Bacteroides thetaiotaomicron BT_2043, DUF6249 domain-containing protein [Q8A643]

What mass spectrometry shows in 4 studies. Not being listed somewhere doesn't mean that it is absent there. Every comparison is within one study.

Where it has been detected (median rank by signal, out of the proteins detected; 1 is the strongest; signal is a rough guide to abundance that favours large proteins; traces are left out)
- cultured cells  #800 of 2000 (3 studies, 490 to 1200)
- cultured cells (Bacteroides thetaiotaomicron with Agathobacter rectalis)  #1400 of 2000 (1 study)

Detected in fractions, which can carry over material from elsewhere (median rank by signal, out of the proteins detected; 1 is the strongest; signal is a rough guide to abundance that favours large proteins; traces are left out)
- cultured cells, membranes  #220 of 3200 (1 study)

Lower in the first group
- egg-white protein vs glucose as sole carbon source [Bacteroides thetaiotaomicron VPI-5482 cultures in minimal medium]: 3.3-fold (n=3)
- mucin vs glucose as sole carbon source [Bacteroides thetaiotaomicron VPI-5482 cultures in minimal medium]: 2.4-fold (n=3)
- soy protein vs glucose as sole carbon source [Bacteroides thetaiotaomicron VPI-5482 cultures in minimal medium]: 3.7-fold (n=3)
- yeast protein vs glucose as sole carbon source [Bacteroides thetaiotaomicron VPI-5482 cultures in minimal medium]: 4.1-fold (n=3)
- BT1221 (G6PDH) deletion vs wild type [whole cells of Bacteroides thetaiotaomicron VPI-5482]: 2-fold (n=6)
- rokA (glucokinase) deletion vs wild type [whole cells of Bacteroides thetaiotaomicron VPI-5482]: 2.7-fold (n=5)
- rokA deletion in ppGpp0 background vs ppGpp0 alone [whole cells of Bacteroides thetaiotaomicron VPI-5482]: 2-fold (n=6)